# CELE_JC8.2 WD_REPEATS_REGION domain-containing protein, Caenorhabditis elegans

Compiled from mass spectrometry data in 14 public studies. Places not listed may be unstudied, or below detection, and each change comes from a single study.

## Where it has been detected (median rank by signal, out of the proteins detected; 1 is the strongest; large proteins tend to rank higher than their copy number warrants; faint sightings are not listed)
- gonad — rank 1200 of 2500 (1 study)
- whole organism — rank 1500 of 3800 (3 studies, 1300 to 2100)
- young adult — rank 1900 of 5200 (2 studies, 1800 to 2100)
- whole animal — rank 1800 of 4100 (2 studies, 1200 to 2400)
- whole body — rank 2000 of 5100 (3 studies, 1800 to 2100)
- adult worm — rank 1400 of 2100 (1 study)
- larva — rank 2200 of 3300 (1 study)

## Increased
- whole adult Caenorhabditis elegans worms fed E. coli HT115; tif-1A RNAi vs control RNAi at adult day 12: 1.8× (n=5)
- whole adult Caenorhabditis elegans worms fed E. coli HT115; ncl-1 RNAi vs control RNAi at adult day 2: 1.6× (n=5)
- whole adult Caenorhabditis elegans worms fed E. coli HT115; ncl-1 RNAi vs control RNAi at adult day 6: 2× (n=5)
- whole adult Caenorhabditis elegans worms fed E. coli HT115; ncl-1 RNAi vs control RNAi at adult day 12: 2.4× (n=5)

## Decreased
- whole adult Caenorhabditis elegans worms fed E. coli HT115; adult day 12 vs adult day 2, both control RNAi: 1.8× (n=5)

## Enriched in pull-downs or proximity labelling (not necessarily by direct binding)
- TurboID proximity-labelling pull-downs from adult Caenorhabditis elegans; TurboID::PRG-1 pull-down vs TurboID::PIE-1 3'UTR control: 4.7× (n=3)

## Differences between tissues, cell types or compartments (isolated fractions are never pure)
- Caenorhabditis elegans; gonad vs intestine, single-worm tissue: 5.6× higher (n=6)
- Caenorhabditis elegans; gonad vs intestine, tissue pooled from five worms: 6.9× higher (n=4)